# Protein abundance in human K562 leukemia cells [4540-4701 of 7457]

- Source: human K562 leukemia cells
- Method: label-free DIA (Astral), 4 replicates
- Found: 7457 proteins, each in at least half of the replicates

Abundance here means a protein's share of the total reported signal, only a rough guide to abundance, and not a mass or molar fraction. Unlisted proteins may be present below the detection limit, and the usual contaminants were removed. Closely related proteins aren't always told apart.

{"Symbol": "CAPN13", "Protein id": "Q6MZZ7", "Description": "Calpain-13", "Amount (ppm)": 12, "Found in": "2/4"}
{"Symbol": "ARID1B", "Protein id": "Q8NFD5", "Description": "AT-rich interactive domain-containing protein 1B", "Amount (ppm)": 12, "Found in": "4/4"}
{"Symbol": "CAND2", "Protein id": "O75155", "Description": "Cullin-associated NEDD8-dissociated protein 2", "Amount (ppm)": 11, "Found in": "4/4"}
{"Symbol": "WDCP", "Protein id": "Q9H6R7", "Description": "WD repeat and coiled-coil-containing protein", "Amount (ppm)": 11, "Found in": "4/4"}
{"Symbol": "POLG2", "Protein id": "Q9UHN1", "Description": "DNA polymerase subunit gamma-2", "Amount (ppm)": 11, "Found in": "4/4"}
{"Symbol": "RBSN", "Protein id": "Q9H1K0", "Description": "Rabenosyn-5", "Amount (ppm)": 11, "Found in": "4/4"}
{"Symbol": "RASSF5", "Protein id": "Q8WWW0", "Description": "Ras association domain-containing protein 5", "Amount (ppm)": 11, "Found in": "4/4"}
{"Symbol": "LYSMD2", "Protein id": "Q8IV50", "Description": "LysM and putative peptidoglycan-binding domain-containing protein 2", "Amount (ppm)": 11, "Found in": "4/4"}
{"Symbol": "SELENOS", "Protein id": "Q9BQE4", "Description": "Selenoprotein S", "Amount (ppm)": 11, "Found in": "4/4"}
{"Symbol": "TRAPPC1", "Protein id": "Q9Y5R8", "Description": "Trafficking protein particle complex subunit 1", "Amount (ppm)": 11, "Found in": "4/4"}
{"Symbol": "FGF2", "Protein id": "P09038", "Description": "Fibroblast growth factor 2", "Amount (ppm)": 11, "Found in": "3/4"}
{"Symbol": "PIK3R2", "Protein id": "O00459", "Description": "Phosphatidylinositol 3-kinase regulatory subunit beta", "Amount (ppm)": 11, "Found in": "4/4"}
{"Symbol": "CMPK2", "Protein id": "Q5EBM0", "Description": "UMP-CMP kinase 2, mitochondrial", "Amount (ppm)": 11, "Found in": "4/4"}
{"Symbol": "ELF1", "Protein id": "P32519", "Description": "ETS-related transcription factor Elf-1", "Amount (ppm)": 11, "Found in": "4/4"}
{"Symbol": "RSRC1", "Protein id": "Q96IZ7", "Description": "Serine/Arginine-related protein 53", "Amount (ppm)": 11, "Found in": "4/4"}
{"Symbol": "INTS1", "Protein id": "Q8N201", "Description": "Integrator complex subunit 1", "Amount (ppm)": 11, "Found in": "4/4"}
{"Symbol": "DHX34", "Protein id": "Q14147", "Description": "Probable ATP-dependent RNA helicase DHX34", "Amount (ppm)": 11, "Found in": "4/4"}
{"Symbol": "TOPBP1", "Protein id": "Q92547", "Description": "DNA topoisomerase 2-binding protein 1", "Amount (ppm)": 11, "Found in": "4/4"}
{"Symbol": "IRAK4", "Protein id": "Q9NWZ3", "Description": "Interleukin-1 receptor-associated kinase 4", "Amount (ppm)": 11, "Found in": "4/4"}
{"Symbol": "UBIAD1", "Protein id": "Q9Y5Z9", "Description": "UbiA prenyltransferase domain-containing protein 1", "Amount (ppm)": 11, "Found in": "4/4"}
{"Symbol": "SETD3", "Protein id": "Q86TU7", "Description": "Actin-histidine N-methyltransferase", "Amount (ppm)": 11, "Found in": "4/4"}
{"Symbol": "RAB12", "Protein id": "Q6IQ22", "Description": "Ras-related protein Rab-12", "Amount (ppm)": 11, "Found in": "4/4"}
{"Symbol": "STAT6", "Protein id": "P42226", "Description": "Signal transducer and activator of transcription 6", "Amount (ppm)": 11, "Found in": "4/4"}
{"Symbol": "SMIM1", "Protein id": "B2RUZ4", "Description": "Small integral membrane protein 1", "Amount (ppm)": 11, "Found in": "4/4"}
{"Symbol": "TAF6L", "Protein id": "Q9Y6J9", "Description": "TAF6-like RNA polymerase II p300/CBP-associated factor-associated factor 65 kDa subunit 6L", "Amount (ppm)": 11, "Found in": "4/4"}
{"Symbol": "MPDU1", "Protein id": "O75352", "Description": "Mannose-P-dolichol utilization defect 1 protein", "Amount (ppm)": 11, "Found in": "4/4"}
{"Symbol": "R3HCC1", "Protein id": "Q9Y3T6", "Description": "R3H and coiled-coil domain-containing protein 1", "Amount (ppm)": 11, "Found in": "4/4"}
{"Symbol": "EYA3", "Protein id": "Q99504", "Description": "Protein phosphatase EYA3", "Amount (ppm)": 11, "Found in": "4/4"}
{"Symbol": "NPTN", "Protein id": "Q9Y639", "Description": "Neuroplastin", "Amount (ppm)": 11, "Found in": "4/4"}
{"Symbol": "SNX27", "Protein id": "Q96L92", "Description": "Sorting nexin-27", "Amount (ppm)": 11, "Found in": "4/4"}
{"Symbol": "FKRP", "Protein id": "Q9H9S5", "Description": "Ribitol 5-phosphate transferase FKRP", "Amount (ppm)": 11, "Found in": "4/4"}
{"Symbol": "POP7", "Protein id": "O75817", "Description": "Ribonuclease P protein subunit p20", "Amount (ppm)": 11, "Found in": "4/4"}
{"Symbol": "CACTIN", "Protein id": "Q8WUQ7", "Description": "Splicing factor Cactin", "Amount (ppm)": 11, "Found in": "4/4"}
{"Symbol": "EIF4ENIF1", "Protein id": "Q9NRA8", "Description": "Eukaryotic translation initiation factor 4E transporter", "Amount (ppm)": 11, "Found in": "4/4"}
{"Symbol": "TAF6", "Protein id": "P49848", "Description": "Transcription initiation factor TFIID subunit 6", "Amount (ppm)": 11, "Found in": "4/4"}
{"Symbol": "SAMD4B", "Protein id": "Q5PRF9", "Description": "Protein Smaug homolog 2", "Amount (ppm)": 11, "Found in": "4/4"}
{"Symbol": "TEX264", "Protein id": "Q9Y6I9", "Description": "Testis-expressed protein 264", "Amount (ppm)": 11, "Found in": "4/4"}
{"Symbol": "MVK", "Protein id": "Q03426", "Description": "Mevalonate kinase", "Amount (ppm)": 11, "Found in": "4/4"}
{"Symbol": "TMEM165", "Protein id": "Q9HC07", "Description": "Putative divalent cation/proton antiporter TMEM165", "Amount (ppm)": 11, "Found in": "4/4"}
{"Symbol": "SNTB2", "Protein id": "Q13425", "Description": "Beta-2-syntrophin", "Amount (ppm)": 11, "Found in": "4/4"}
{"Symbol": "ROGDI", "Protein id": "Q9GZN7", "Description": "Protein rogdi homolog", "Amount (ppm)": 11, "Found in": "4/4"}
{"Symbol": "NANP", "Protein id": "Q8TBE9", "Description": "N-acylneuraminate-9-phosphatase", "Amount (ppm)": 11, "Found in": "4/4"}
{"Symbol": "GATD1", "Protein id": "Q8NB37", "Description": "Glutamine amidotransferase-like class 1 domain-containing protein 1", "Amount (ppm)": 11, "Found in": "4/4"}
{"Symbol": "MTMR12", "Protein id": "Q9C0I1", "Description": "Myotubularin-related protein 12", "Amount (ppm)": 11, "Found in": "4/4"}
{"Symbol": "USP22", "Protein id": "Q9UPT9", "Description": "Ubiquitin carboxyl-terminal hydrolase 22", "Amount (ppm)": 11, "Found in": "4/4"}
{"Symbol": "RREB1", "Protein id": "Q92766", "Description": "Ras-responsive element-binding protein 1", "Amount (ppm)": 11, "Found in": "4/4"}
{"Symbol": "FAM241A", "Protein id": "Q8N8J7", "Description": "Uncharacterized protein FAM241A", "Amount (ppm)": 11, "Found in": "4/4"}
{"Symbol": "NCAPH2", "Protein id": "Q6IBW4", "Description": "Condensin-2 complex subunit H2", "Amount (ppm)": 11, "Found in": "4/4"}
{"Symbol": "RAB43", "Protein id": "Q86YS6", "Description": "Ras-related protein Rab-43", "Amount (ppm)": 11, "Found in": "4/4"}
{"Symbol": "RRAS", "Protein id": "P10301", "Description": "Ras-related protein R-Ras", "Amount (ppm)": 11, "Found in": "4/4"}
{"Symbol": "AFF4", "Protein id": "Q9UHB7", "Description": "AF4/FMR2 family member 4", "Amount (ppm)": 11, "Found in": "4/4"}
{"Symbol": "LIG4", "Protein id": "P49917", "Description": "DNA ligase 4", "Amount (ppm)": 11, "Found in": "4/4"}
{"Symbol": "FADS3", "Protein id": "Q9Y5Q0", "Description": "Fatty acid desaturase 3", "Amount (ppm)": 11, "Found in": "4/4"}
{"Symbol": "AGPAT4", "Protein id": "Q9NRZ5", "Description": "1-acyl-sn-glycerol-3-phosphate acyltransferase delta", "Amount (ppm)": 11, "Found in": "4/4"}
{"Symbol": "RNF185", "Protein id": "Q96GF1", "Description": "E3 ubiquitin-protein ligase RNF185", "Amount (ppm)": 11, "Found in": "4/4"}
{"Symbol": "SPRY4", "Protein id": "Q9C004", "Description": "Protein sprouty homolog 4", "Amount (ppm)": 11, "Found in": "4/4"}
{"Symbol": "GRAMD4", "Protein id": "Q6IC98", "Description": "GRAM domain-containing protein 4", "Amount (ppm)": 11, "Found in": "4/4"}
{"Symbol": "RBIS", "Protein id": "Q8N0T1", "Description": "Ribosomal biogenesis factor", "Amount (ppm)": 11, "Found in": "4/4"}
{"Symbol": "MTRF1", "Protein id": "O75570", "Description": "Peptide chain release factor 1, mitochondrial", "Amount (ppm)": 11, "Found in": "4/4"}
{"Symbol": "CABIN1", "Protein id": "Q9Y6J0", "Description": "Calcineurin-binding protein cabin-1", "Amount (ppm)": 11, "Found in": "4/4"}
{"Symbol": "YIPF1", "Protein id": "Q9Y548", "Description": "Protein YIPF1", "Amount (ppm)": 11, "Found in": "4/4"}
{"Symbol": "ARHGEF6", "Protein id": "Q15052", "Description": "Rho guanine nucleotide exchange factor 6", "Amount (ppm)": 11, "Found in": "4/4"}
{"Symbol": "TIMM8B", "Protein id": "Q9Y5J9", "Description": "Mitochondrial import inner membrane translocase subunit Tim8 B", "Amount (ppm)": 11, "Found in": "4/4"}
{"Symbol": "WDR62", "Protein id": "O43379", "Description": "WD repeat-containing protein 62", "Amount (ppm)": 11, "Found in": "4/4"}
{"Symbol": "C2orf69", "Protein id": "Q8N8R5", "Description": "Mitochondrial protein C2orf69", "Amount (ppm)": 11, "Found in": "4/4"}
{"Symbol": "WDR45", "Protein id": "Q9Y484", "Description": "WD repeat domain phosphoinositide-interacting protein 4", "Amount (ppm)": 11, "Found in": "4/4"}
{"Symbol": "PPP3CC", "Protein id": "P48454", "Description": "Serine/threonine-protein phosphatase 2B catalytic subunit gamma isoform", "Amount (ppm)": 11, "Found in": "4/4"}
{"Symbol": "TMEM87A", "Protein id": "Q8NBN3", "Description": "Transmembrane protein 87A", "Amount (ppm)": 11, "Found in": "3/4"}
{"Symbol": "C8orf76/ZHX1-C8orf76", "Protein id": "Q96K31", "Description": "Uncharacterized protein C8orf76", "Amount (ppm)": 11, "Found in": "3/4"}
{"Symbol": "SUDS3", "Protein id": "Q9H7L9", "Description": "Sin3 histone deacetylase corepressor complex component SDS3", "Amount (ppm)": 11, "Found in": "4/4"}
{"Symbol": "GULP1", "Protein id": "Q9UBP9", "Description": "PTB domain-containing engulfment adapter protein 1", "Amount (ppm)": 11, "Found in": "4/4"}
{"Symbol": "ATP2C1", "Protein id": "P98194", "Description": "Calcium-transporting ATPase type 2C member 1", "Amount (ppm)": 11, "Found in": "4/4"}
{"Symbol": "ITGAV", "Protein id": "P06756", "Description": "Integrin alpha-V", "Amount (ppm)": 11, "Found in": "4/4"}
{"Symbol": "TUBGCP6", "Protein id": "Q96RT7", "Description": "Gamma-tubulin complex component 6", "Amount (ppm)": 11, "Found in": "4/4"}
{"Symbol": "BPGM", "Protein id": "P07738", "Description": "Bisphosphoglycerate mutase", "Amount (ppm)": 11, "Found in": "4/4"}
{"Symbol": "DOCK6", "Protein id": "Q96HP0", "Description": "Dedicator of cytokinesis protein 6", "Amount (ppm)": 11, "Found in": "4/4"}
{"Symbol": "UBL7", "Protein id": "Q96S82", "Description": "Ubiquitin-like protein 7", "Amount (ppm)": 11, "Found in": "4/4"}
{"Symbol": "NAB2", "Protein id": "Q15742", "Description": "NGFI-A-binding protein 2", "Amount (ppm)": 11, "Found in": "4/4"}
{"Symbol": "DCAF6", "Protein id": "Q58WW2", "Description": "DDB1- and CUL4-associated factor 6", "Amount (ppm)": 11, "Found in": "4/4"}
{"Symbol": "SATB2", "Protein id": "Q9UPW6", "Description": "DNA-binding protein SATB2", "Amount (ppm)": 11, "Found in": "4/4"}
{"Symbol": "NCBP2", "Protein id": "P52298", "Description": "Nuclear cap-binding protein subunit 2", "Amount (ppm)": 11, "Found in": "4/4"}
{"Symbol": "CRELD2", "Protein id": "Q6UXH1", "Description": "Protein disulfide isomerase CRELD2", "Amount (ppm)": 11, "Found in": "4/4"}
{"Symbol": "PARP14", "Protein id": "Q460N5", "Description": "Protein mono-ADP-ribosyltransferase PARP14", "Amount (ppm)": 11, "Found in": "3/4"}
{"Symbol": "VPS35L", "Protein id": "Q7Z3J2", "Description": "VPS35 endosomal protein-sorting factor-like", "Amount (ppm)": 11, "Found in": "4/4"}
{"Symbol": "TMEM192", "Protein id": "Q8IY95", "Description": "Transmembrane protein 192", "Amount (ppm)": 11, "Found in": "4/4"}
{"Symbol": "BRD7", "Protein id": "Q9NPI1", "Description": "Bromodomain-containing protein 7", "Amount (ppm)": 11, "Found in": "4/4"}
{"Symbol": "FBXL18", "Protein id": "Q96ME1", "Description": "F-box/LRR-repeat protein 18", "Amount (ppm)": 11, "Found in": "4/4"}
{"Symbol": "MOCS2", "Protein id": "O96007", "Description": "Molybdopterin synthase catalytic subunit", "Amount (ppm)": 11, "Found in": "4/4"}
{"Symbol": "SPG21", "Protein id": "Q9NZD8", "Description": "Maspardin", "Amount (ppm)": 11, "Found in": "4/4"}
{"Symbol": "INTS8", "Protein id": "Q75QN2", "Description": "Integrator complex subunit 8", "Amount (ppm)": 11, "Found in": "4/4"}
{"Symbol": "VPS13C", "Protein id": "Q709C8", "Description": "Intermembrane lipid transfer protein VPS13C", "Amount (ppm)": 11, "Found in": "4/4"}
{"Symbol": "RIOX1", "Protein id": "Q9H6W3", "Description": "Ribosomal oxygenase 1", "Amount (ppm)": 11, "Found in": "4/4"}
{"Symbol": "TEX30", "Protein id": "Q5JUR7", "Description": "Testis-expressed protein 30", "Amount (ppm)": 11, "Found in": "4/4"}
{"Symbol": "EP300", "Protein id": "Q09472", "Description": "Histone acetyltransferase p300", "Amount (ppm)": 11, "Found in": "4/4"}
{"Symbol": "ZFAND1", "Protein id": "Q8TCF1", "Description": "AN1-type zinc finger protein 1", "Amount (ppm)": 11, "Found in": "4/4"}
{"Symbol": "NOL12", "Protein id": "Q9UGY1", "Description": "Nucleolar protein 12", "Amount (ppm)": 11, "Found in": "4/4"}
{"Symbol": "MIB1", "Protein id": "Q86YT6", "Description": "E3 ubiquitin-protein ligase MIB1", "Amount (ppm)": 11, "Found in": "4/4"}
{"Symbol": "ABHD12", "Protein id": "Q8N2K0", "Description": "Lysophosphatidylserine lipase ABHD12", "Amount (ppm)": 11, "Found in": "4/4"}
{"Symbol": "BLTP3A", "Protein id": "Q6BDS2", "Description": "Bridge-like lipid transfer protein family member 3A", "Amount (ppm)": 11, "Found in": "4/4"}
{"Symbol": "TIMM23", "Protein id": "O14925", "Description": "Mitochondrial import inner membrane translocase subunit Tim23", "Amount (ppm)": 11, "Found in": "4/4"}
{"Symbol": "IGSF3", "Protein id": "O75054", "Description": "Immunoglobulin superfamily member 3", "Amount (ppm)": 11, "Found in": "4/4"}
{"Symbol": "RHOT1", "Protein id": "Q8IXI2", "Description": "Mitochondrial Rho GTPase 1", "Amount (ppm)": 11, "Found in": "4/4"}
{"Symbol": "LRCH4", "Protein id": "O75427", "Description": "Leucine-rich repeat and calponin homology domain-containing protein 4", "Amount (ppm)": 11, "Found in": "4/4"}
{"Symbol": "BLOC1S6", "Protein id": "Q9UL45", "Description": "Biogenesis of lysosome-related organelles complex 1 subunit 6", "Amount (ppm)": 11, "Found in": "4/4"}
{"Symbol": "POLE2", "Protein id": "P56282", "Description": "DNA polymerase epsilon subunit 2", "Amount (ppm)": 11, "Found in": "4/4"}
{"Symbol": "OBSL1", "Protein id": "O75147", "Description": "Obscurin-like protein 1", "Amount (ppm)": 11, "Found in": "4/4"}
{"Symbol": "RECQL5", "Protein id": "O94762", "Description": "ATP-dependent DNA helicase Q5", "Amount (ppm)": 11, "Found in": "4/4"}
{"Symbol": "MUL1", "Protein id": "Q969V5", "Description": "Mitochondrial ubiquitin ligase activator of NFKB 1", "Amount (ppm)": 11, "Found in": "4/4"}
{"Symbol": "TTC38", "Protein id": "Q5R3I4", "Description": "Tetratricopeptide repeat protein 38", "Amount (ppm)": 11, "Found in": "4/4"}
{"Symbol": "UBR3", "Protein id": "Q6ZT12", "Description": "E3 ubiquitin-protein ligase UBR3", "Amount (ppm)": 11, "Found in": "4/4"}
{"Symbol": "COMMD1", "Protein id": "Q8N668", "Description": "COMM domain-containing protein 1", "Amount (ppm)": 11, "Found in": "4/4"}
{"Symbol": "ATF1", "Protein id": "P18846", "Description": "Cyclic AMP-dependent transcription factor ATF-1", "Amount (ppm)": 11, "Found in": "4/4"}
{"Symbol": "NCOA7", "Protein id": "Q8NI08", "Description": "Nuclear receptor coactivator 7", "Amount (ppm)": 11, "Found in": "4/4"}
{"Symbol": "PVR", "Protein id": "P15151", "Description": "Poliovirus receptor", "Amount (ppm)": 11, "Found in": "4/4"}
{"Symbol": "KHNYN", "Protein id": "O15037", "Description": "Protein KHNYN", "Amount (ppm)": 11, "Found in": "4/4"}
{"Symbol": "TMEM223", "Protein id": "A0PJW6", "Description": "Transmembrane protein 223", "Amount (ppm)": 11, "Found in": "4/4"}
{"Symbol": "DOCK2", "Protein id": "Q92608", "Description": "Dedicator of cytokinesis protein 2", "Amount (ppm)": 11, "Found in": "4/4"}
{"Symbol": "RELCH", "Protein id": "Q9P260", "Description": "RAB11-binding protein RELCH", "Amount (ppm)": 11, "Found in": "4/4"}
{"Symbol": "NUMBL", "Protein id": "Q9Y6R0", "Description": "Numb-like protein", "Amount (ppm)": 11, "Found in": "4/4"}
{"Symbol": "PNISR", "Protein id": "Q8TF01", "Description": "Arginine/serine-rich protein PNISR", "Amount (ppm)": 11, "Found in": "4/4"}
{"Symbol": "MFGE8", "Protein id": "Q08431", "Description": "Lactadherin", "Amount (ppm)": 11, "Found in": "4/4"}
{"Symbol": "GTF2H4", "Protein id": "Q92759", "Description": "General transcription factor IIH subunit 4", "Amount (ppm)": 11, "Found in": "4/4"}
{"Symbol": "MIER1", "Protein id": "Q8N108", "Description": "Mesoderm induction early response protein 1", "Amount (ppm)": 11, "Found in": "4/4"}
{"Symbol": "MRPL43", "Protein id": "Q8N983", "Description": "Large ribosomal subunit protein mL43", "Amount (ppm)": 11, "Found in": "4/4"}
{"Symbol": "RFX1", "Protein id": "P22670", "Description": "MHC class II regulatory factor RFX1", "Amount (ppm)": 11, "Found in": "4/4"}
{"Symbol": "COX19", "Protein id": "Q49B96", "Description": "Cytochrome c oxidase assembly protein COX19", "Amount (ppm)": 11, "Found in": "4/4"}
{"Symbol": "NOP9", "Protein id": "Q86U38", "Description": "Nucleolar protein 9", "Amount (ppm)": 11, "Found in": "4/4"}
{"Symbol": "TACC1", "Protein id": "O75410", "Description": "Transforming acidic coiled-coil-containing protein 1", "Amount (ppm)": 11, "Found in": "4/4"}
{"Symbol": "BPHL", "Protein id": "Q86WA6", "Description": "Serine hydrolase BPHL", "Amount (ppm)": 11, "Found in": "4/4"}
{"Symbol": "MAU2", "Protein id": "Q9Y6X3", "Description": "MAU2 chromatid cohesion factor homolog", "Amount (ppm)": 11, "Found in": "4/4"}
{"Symbol": "NCOR2", "Protein id": "Q9Y618", "Description": "Nuclear receptor corepressor 2", "Amount (ppm)": 11, "Found in": "4/4"}
{"Symbol": "NSD2", "Protein id": "O96028", "Description": "Histone-lysine N-methyltransferase NSD2", "Amount (ppm)": 10, "Found in": "4/4"}
{"Symbol": "RCN1", "Protein id": "Q15293", "Description": "Reticulocalbin-1", "Amount (ppm)": 10, "Found in": "4/4"}
{"Symbol": "CASP2", "Protein id": "P42575", "Description": "Caspase-2", "Amount (ppm)": 10, "Found in": "4/4"}
{"Symbol": "DPH2", "Protein id": "Q9BQC3", "Description": "2-(3-amino-3-carboxypropyl)histidine synthase subunit 2", "Amount (ppm)": 10, "Found in": "4/4"}
{"Symbol": "ROR2", "Protein id": "Q01974", "Description": "Tyrosine-protein kinase transmembrane receptor ROR2", "Amount (ppm)": 10, "Found in": "4/4"}
{"Symbol": "DPCD", "Protein id": "Q9BVM2", "Description": "Protein DPCD", "Amount (ppm)": 10, "Found in": "4/4"}
{"Symbol": "DTWD2", "Protein id": "Q8NBA8", "Description": "tRNA-uridine aminocarboxypropyltransferase 2", "Amount (ppm)": 10, "Found in": "4/4"}
{"Symbol": "PHC2", "Protein id": "Q8IXK0", "Description": "Polyhomeotic-like protein 2", "Amount (ppm)": 10, "Found in": "3/4"}
{"Symbol": "PLXNB2", "Protein id": "O15031", "Description": "Plexin-B2", "Amount (ppm)": 10, "Found in": "4/4"}
{"Symbol": "KAT8", "Protein id": "Q9H7Z6", "Description": "Histone acetyltransferase KAT8", "Amount (ppm)": 10, "Found in": "4/4"}
{"Symbol": "NMT2", "Protein id": "O60551", "Description": "Glycylpeptide N-tetradecanoyltransferase 2", "Amount (ppm)": 10, "Found in": "4/4"}
{"Symbol": "RRP36", "Protein id": "Q96EU6", "Description": "Ribosomal RNA processing protein 36 homolog", "Amount (ppm)": 10, "Found in": "4/4"}
{"Symbol": "CBR3", "Protein id": "O75828", "Description": "Carbonyl reductase [NADPH] 3", "Amount (ppm)": 10, "Found in": "2/4"}
{"Symbol": "CPEB4", "Protein id": "Q17RY0", "Description": "Cytoplasmic polyadenylation element-binding protein 4", "Amount (ppm)": 10, "Found in": "4/4"}
{"Symbol": "RMI2", "Protein id": "Q96E14", "Description": "RecQ-mediated genome instability protein 2", "Amount (ppm)": 10, "Found in": "4/4"}
{"Symbol": "MIDEAS", "Protein id": "Q6PJG2", "Description": "Mitotic deacetylase-associated SANT domain protein", "Amount (ppm)": 10, "Found in": "4/4"}
{"Symbol": "MGAT2", "Protein id": "Q10469", "Description": "Alpha-1,6-mannosyl-glycoprotein 2-beta-N-acetylglucosaminyltransferase", "Amount (ppm)": 10, "Found in": "4/4"}
{"Symbol": "RBM23", "Protein id": "Q86U06", "Description": "Probable RNA-binding protein 23", "Amount (ppm)": 10, "Found in": "4/4"}
{"Symbol": "ZFAND6", "Protein id": "Q6FIF0", "Description": "AN1-type zinc finger protein 6", "Amount (ppm)": 10, "Found in": "4/4"}
{"Symbol": "NFKBIB", "Protein id": "Q15653", "Description": "NF-kappa-B inhibitor beta", "Amount (ppm)": 10, "Found in": "4/4"}
{"Symbol": "MAP3K2", "Protein id": "Q9Y2U5", "Description": "Mitogen-activated protein kinase kinase kinase 2", "Amount (ppm)": 10, "Found in": "4/4"}
{"Symbol": "EAF1", "Protein id": "Q96JC9", "Description": "ELL-associated factor 1", "Amount (ppm)": 10, "Found in": "4/4"}
{"Symbol": "CLSPN", "Protein id": "Q9HAW4", "Description": "Claspin", "Amount (ppm)": 10, "Found in": "4/4"}
{"Symbol": "NFYA", "Protein id": "P23511", "Description": "Nuclear transcription factor Y subunit alpha", "Amount (ppm)": 10, "Found in": "4/4"}
{"Symbol": "CLK1", "Protein id": "P49759", "Description": "Dual specificity protein kinase CLK1", "Amount (ppm)": 10, "Found in": "4/4"}
{"Symbol": "DUS1L", "Protein id": "Q6P1R4", "Description": "tRNA-dihydrouridine(16/17) synthase [NAD(P)(+)]-like", "Amount (ppm)": 10, "Found in": "4/4"}
{"Symbol": "LACTB", "Protein id": "P83111", "Description": "Serine beta-lactamase-like protein LACTB, mitochondrial", "Amount (ppm)": 10, "Found in": "4/4"}
{"Symbol": "CLASRP", "Protein id": "Q8N2M8", "Description": "CLK4-associating serine/arginine rich protein", "Amount (ppm)": 10, "Found in": "4/4"}
{"Symbol": "LENG1", "Protein id": "Q96BZ8", "Description": "Leukocyte receptor cluster member 1", "Amount (ppm)": 10, "Found in": "4/4"}
{"Symbol": "MARF1", "Protein id": "Q9Y4F3", "Description": "Meiosis regulator and mRNA stability factor 1", "Amount (ppm)": 10, "Found in": "4/4"}
{"Symbol": "ADAM9", "Protein id": "Q13443", "Description": "Disintegrin and metalloproteinase domain-containing protein 9", "Amount (ppm)": 10, "Found in": "4/4"}